Tudor domain-containing protein 7B (tdrd7b), Danio rerio

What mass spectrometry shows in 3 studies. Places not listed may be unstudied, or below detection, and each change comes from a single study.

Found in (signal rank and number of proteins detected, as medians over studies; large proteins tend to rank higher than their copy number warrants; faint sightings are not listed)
* eye  rank 1600 of 2700 (1 study)

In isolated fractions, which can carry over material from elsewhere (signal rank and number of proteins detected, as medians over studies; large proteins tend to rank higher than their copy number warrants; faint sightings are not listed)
* lens, nucleus  rank 450 of 1500 (1 study)

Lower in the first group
* day 18 (early stationary phase) vs day 7 (mid-exponential phase) — zebrafish PAC2 embryonic cell line cultured cells — quantified only in day 7 (n=3)